**sarcoglycan, gamma (35kDa dystrophin-associated glycoprotein) (SGCG) in Equus caballus**

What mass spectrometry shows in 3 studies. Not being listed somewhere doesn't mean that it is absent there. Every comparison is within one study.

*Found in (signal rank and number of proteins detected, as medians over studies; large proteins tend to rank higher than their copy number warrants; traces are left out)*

- left ventricle | no. 470 of 3600 (2 studies, 230 to 710)
- left atrium | no. 490 of 3800 (2 studies, 120 to 850)
- right atrium | no. 510 of 3900 (2 studies, 92 to 930)
- right ventricle | no. 750 of 4600 (1 study)
- deep digital flexor tendon | no. 2400 of 3900 (1 study)
- superficial digital flexor tendon | no. 2800 of 4600 (1 study)

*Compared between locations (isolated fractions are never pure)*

- Equus caballus; deep digital flexor tendon vs common digital extensor tendon: 1.7× higher (n=19)